**Pseudomonas aeruginosa PA5299, Acetyl-CoA hydrolase/transferase C-terminal domain-containing protein [Q9HTQ5]**

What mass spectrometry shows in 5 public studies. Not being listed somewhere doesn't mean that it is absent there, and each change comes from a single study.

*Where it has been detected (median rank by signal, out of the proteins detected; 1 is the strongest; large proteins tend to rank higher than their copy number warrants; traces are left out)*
* cultured cells  rank 1500 of 3900 (3 studies, 1400 to 1800)
* cultured cells (Pseudomonas aeruginosa with Pseudomonas phage WCHPA-P1)  rank 1900 of 3400 (1 study)

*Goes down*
* oxaborole-resistant mutant 10 vs wild type [Pseudomonas aeruginosa cultured in LB medium to early stationary phase]: 1.9× (n=4)
* oxaborole-resistant mutant 11 vs wild type [Pseudomonas aeruginosa cultured in LB medium to early stationary phase]: 2.2× (n=4)